Danio rerio slc2a1a (Facilitated glucose transporter 1)

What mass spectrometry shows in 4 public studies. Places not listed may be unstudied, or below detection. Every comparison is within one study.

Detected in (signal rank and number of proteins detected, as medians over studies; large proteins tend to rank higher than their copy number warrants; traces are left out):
- eye; #360 of 1700 (2 studies, 230 to 500)
- ventricle; #1900 of 5000 (1 study)
- endothelial cells; #1300 of 2000 (1 study)

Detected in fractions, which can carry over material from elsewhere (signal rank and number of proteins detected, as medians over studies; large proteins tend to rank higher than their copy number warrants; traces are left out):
- retina photoreceptors, outer segments; #270 of 1000 (1 study)